**Sus scrofa A0A8D1BL87 – Actin related protein 3**

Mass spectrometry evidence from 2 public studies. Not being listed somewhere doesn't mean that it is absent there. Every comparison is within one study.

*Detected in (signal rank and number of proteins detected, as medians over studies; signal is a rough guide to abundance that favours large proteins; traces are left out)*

• small intestine submucosa: no. 180 of 1300 (1 study)
• vocal fold: no. 330 of 1600 (1 study)
• heart: no. 820 of 1400 (1 study)